Glycine-glutamate dipeptide porin OpdP (opdP), Pseudomonas aeruginosa

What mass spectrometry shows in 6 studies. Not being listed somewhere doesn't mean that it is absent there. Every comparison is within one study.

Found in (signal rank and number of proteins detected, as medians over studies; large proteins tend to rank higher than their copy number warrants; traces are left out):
- cultured cells	no. 2000 of 3800 (5 studies, 1200 to 2300)

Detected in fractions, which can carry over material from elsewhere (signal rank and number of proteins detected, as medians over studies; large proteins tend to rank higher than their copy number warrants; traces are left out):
- cultured cells, membranes	no. 28 of 430 (1 study)
- cultured cells, extracellular vesicles	no. 200 of 1200 (1 study)